# Saccharomyces cerevisiae RPS1A (Small ribosomal subunit protein eS1A)

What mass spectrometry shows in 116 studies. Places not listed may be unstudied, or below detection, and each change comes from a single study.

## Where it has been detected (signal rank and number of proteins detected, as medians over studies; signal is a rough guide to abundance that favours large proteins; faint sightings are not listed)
* cultured cells  #200 of 2800 (95 studies, middle half 100 to 390)
* meiotic cells  #300 of 2600 (1 study)
* colonies  #430 of 2500 (1 study)

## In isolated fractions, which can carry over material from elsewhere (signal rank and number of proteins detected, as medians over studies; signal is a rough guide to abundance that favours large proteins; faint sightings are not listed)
* cultured cells, 78,000 g pellet  #24 of 2800 (1 study)
* cultured cells, 24,000 g pellet  #28 of 3400 (1 study)
* cultured cells, cytosol  #33 of 2600 (1 study)
* cultured cells, 12,000 g pellet  #40 of 3600 (1 study)
* cultured cells, 1,000 g pellet  #44 of 3900 (1 study)
* cultured cells, 6,000 g pellet  #58 of 4000 (1 study)
* cultured cells, 3,000 g pellet  #59 of 3900 (1 study)
* cultured cells, insoluble fraction  #62 of 3000 (2 studies, 22 to 100)
* cultured cells, polysome fraction F4  #46 of 810 (1 study)
* cultured cells, heavy polysome fraction F5  #44 of 680 (1 study)
* cultured cells, polysome fraction F3  #50 of 840 (1 study)
* cultured cells, polysome fraction F2 (disomes)  #53 of 920 (1 study)
* cultured cells, monosome fraction F1  #56 of 1000 (1 study)
* cultured cells, soluble fraction  #160 of 2200 (4 studies, 37 to 510)
* cultured cells, size-exclusion fraction 6 (high molecular weight)  #91 of 580 (1 study)
* cultured cells, size-exclusion fraction 5 (high molecular weight)  #94 of 610 (1 study)
* cultured cells, ribosomes  #180 of 1900 (1 study)
* cultured cells, pellet fraction (high molecular weight complexes)  #130 of 830 (1 study)
* cultured cells, vacuoles  #220 of 2000 (3 studies, 130 to 410)
* cultured cells, mitochondria  #270 of 3000 (3 studies, 200 to 570)
* cultured cells, nucleus  #330 of 3400 (2 studies, 7 to 650)
* cultured cells, crude membranes  #340 of 3500 (1 study)
* cultured cells, carbonate-washed membranes  #390 of 2900 (1 study)
* cultured cells, chromatin  #660 of 4300 (2 studies, 600 to 720)
* cultured cells, vacuolar membrane  #550 of 2600 (1 study)

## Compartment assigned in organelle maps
* ribosome  yeast cells

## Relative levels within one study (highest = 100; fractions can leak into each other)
* fractions of cultured cells: crude membranes 100, carbonate-washed membranes 100, whole 53, ER membranes, Rtn1 immunoisolation 15
* fractions of cultured cells: 100 kDa filter retentate 100, 50 kDa filter retentate 6, 30 kDa filter retentate 5
* fractions of cultured cells: 78,000 g pellet 100, 24,000 g pellet 38, cytosol 34, 1,000 g pellet 22, down to 6,000 g pellet 14

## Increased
* 12 °C vs 30 °C [Saccharomyces cerevisiae bioethanol strain Ethanol Red grown in anaerobic glucose-limited chemostats]: 2.1× (n=3)
* 0.45 mM H2O2 (15 min) vs untreated, monosome fraction [sucrose gradient fractions of formaldehyde-crosslinked cytoplasmic extracts from Saccharomyces cerevisiae BY4741 cells]: 4.8× (n=4)
* 10 mM 3-AT (15 min) vs untreated, monosome fraction [sucrose gradient fractions of formaldehyde-crosslinked cytoplasmic extracts from Saccharomyces cerevisiae BY4741 cells]: 5.4× (n=4)

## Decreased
* tunicamycin (4 h) vs untreated [wild-type Saccharomyces cerevisiae cells grown in SCD medium]: 1.9× (n=4)
* tunicamycin (4 h) vs untreated, in rpn4 deletion cells [wild-type Saccharomyces cerevisiae cells grown in SCD medium]: 1.7× (n=4)
* 37 °C for 30 min then recovery at 25 °C vs 25 °C [soluble fraction of Saccharomyces cerevisiae cultures]: 1.8× (n=3)
* 42 °C for 30 min then recovery at 25 °C vs 25 °C [soluble fraction of Saccharomyces cerevisiae cultures]: 1.9× (n=3)
* ups1Δ vs wild type [Saccharomyces cerevisiae cells grown in synthetic complete glucose medium]: 1.5× (n=4)
* 42 °C for 60 min vs 25 °C, Hsf1-depleted Msn2/4-deleted cells [Saccharomyces cerevisiae cells]: 1.8× (n=3)
* Hsf1 depletion with Msn2/Msn4 deletion vs wild type, at 37 °C for 60 min [Saccharomyces cerevisiae cells]: 1.5× (n=3)
* 10 h vs 0 h in sporulation medium [diploid SK1 budding yeast cells]: 1.6× (n=3)
* 8 mM DTT (2 h) vs untreated [whole-cell homogenate of Saccharomyces cerevisiae (strain SSY122) cells grown in SCD medium]: 1.5× (n=3)
* ethanol vs glucose as carbon source, wild type [Saccharomyces cerevisiae cells]: 1.7× (n=4)

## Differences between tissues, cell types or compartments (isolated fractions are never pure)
* pellet vs supernatant fraction, unstressed [high-speed sedimentation fractions of cross-linked lysate of Saccharomyces cerevisiae cells expressing Myc-tagged Tpk3]: 2.1× lower (n=3)
* Elo3-isolated ER membranes vs whole cell lysate [Saccharomyces cerevisiae cells expressing Elo3 bait grown in SCD complete medium]: 2.1× lower (n=3)
* Rtn1-isolated ER membranes vs whole cell lysate [Saccharomyces cerevisiae cells expressing Rtn1 bait grown in SCD complete medium]: 2× lower (n=3)

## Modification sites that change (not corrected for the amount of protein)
* T173 phosphorylation (P33442): nitrogen starvation vs exponential growth, wild type [Saccharomyces cerevisiae wild-type cells grown in synthetic dextrose complete medium]: 2.4× higher (n=6)
* T245 phosphorylation (P33442): 8 days of starvation vs exponential growth, both untreated [Saccharomyces cerevisiae cells grown in SD medium]: quantified only in day 8 untreated (n=3)
* T254 phosphorylation (P33442): 8 days of starvation vs exponential growth, both untreated [Saccharomyces cerevisiae cells grown in SD medium]: quantified only in day 8 untreated (n=3)
* T254 phosphorylation (P33442): nitrogen starvation vs exponential growth, wild type [Saccharomyces cerevisiae wild-type cells grown in synthetic dextrose complete medium]: 2× lower (n=6)
* T254 phosphorylation (P33442): starvation vs exponential growth [Saccharomyces cerevisiae BY4741 cells]: 11× higher (n=2)